# Arabidopsis thaliana BGLC3, Glycosyl hydrolase family protein [A0A1P8B9U3]

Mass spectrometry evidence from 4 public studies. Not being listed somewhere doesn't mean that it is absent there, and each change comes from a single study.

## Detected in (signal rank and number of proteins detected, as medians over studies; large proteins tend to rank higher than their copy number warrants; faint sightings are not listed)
  seed [rank 600 of 4600 (2 studies, 590 to 610)]
  mature pollen [rank 2400 of 3700 (1 study)]

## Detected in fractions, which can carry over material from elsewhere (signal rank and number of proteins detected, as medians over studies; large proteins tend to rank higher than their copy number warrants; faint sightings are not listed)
  seed, polysomes [rank 530 of 5300 (1 study)]
  seed, monosomes [rank 880 of 6300 (1 study)]

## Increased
  Cvi-0 vs Col-0, imbibed seeds, monosomal fraction [seeds of Arabidopsis thaliana accession Cvi-0 vs seeds of Arabidopsis thaliana accession Col-0]: 3.2-fold (n=3)

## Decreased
  imbibed (48 h) vs after-ripened seeds, monosomal fraction [seeds of Arabidopsis thaliana accession Col-0]: 4.9-fold (n=3)
  imbibed (48 h) vs after-ripened seeds, monosomal fraction [seeds of Arabidopsis thaliana accession Cvi-0]: 1.9-fold (n=3)